Vesicle lipids from CD36 knockout versus wild-type mouse endothelial cells given oleate

CD36 is a scavenger receptor and fatty acid translocase on endothelial cells. The study proposes that fatty acid binding to CD36 triggers ceramide generation in caveolae and the release of fatty acid-laden small extracellular vesicles. Endothelial cells lacking CD36 and wild-type cells were serum-starved and exposed to oleic acid bound to BSA. Vesicles collected over 48 hours were profiled for lipids by reversed-phase liquid chromatography–mass spectrometry in positive mode.

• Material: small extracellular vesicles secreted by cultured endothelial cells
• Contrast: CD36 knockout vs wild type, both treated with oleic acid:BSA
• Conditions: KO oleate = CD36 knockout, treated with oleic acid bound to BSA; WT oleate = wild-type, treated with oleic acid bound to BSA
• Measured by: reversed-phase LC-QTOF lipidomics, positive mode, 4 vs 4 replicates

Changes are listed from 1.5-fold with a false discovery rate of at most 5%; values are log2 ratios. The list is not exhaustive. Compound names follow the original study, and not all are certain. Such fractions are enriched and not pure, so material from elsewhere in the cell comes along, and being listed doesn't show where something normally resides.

Of 127 compounds tested, none was higher and 1 lower in “KO oleate” than in “WT oleate”.

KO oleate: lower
HexCer 18:1;O2/16:0: -2.5, 4/4 agree, q=0.009.

With oleate loading, HexCer 18:1;O2/16:0, a hexosylceramide derived from ceramide, is lower in knockout vesicles. The knockout and wild-type cells come from separate isolations, which may contribute to the difference.